PP_1498 – Lipoprotein, Pseudomonas putida [Q88MS1]

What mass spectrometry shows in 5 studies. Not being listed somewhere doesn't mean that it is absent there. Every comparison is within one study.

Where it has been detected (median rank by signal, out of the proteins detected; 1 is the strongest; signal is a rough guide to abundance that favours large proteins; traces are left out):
cultured cells  rank 1700 of 2600 (4 studies, 1400 to 1800)

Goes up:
Pseudomonas putida KT2440 CRISPRi strains engineered for isoprenol production | CRISPRi PP_0368+PP_0751+PP_0812 vs control strain | 1.8x (n=3)
Pseudomonas putida KT2440 CRISPRi strains engineered for isoprenol production | CRISPRi PP_0368+PP_0812+PP_0813+PP_0815 vs control strain | 1.5x (n=3)

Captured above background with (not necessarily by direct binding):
Pseudomonas putida KT2440 cells labeled in situ and enriched on streptavidin | PQQ2 probe vs native PQQ | quantified only in PQQ2 probe (n=4)
Pseudomonas putida KT2440 cells labeled in situ and enriched on streptavidin | PQQ4 probe vs native PQQ | quantified only in PQQ4 probe (n=4)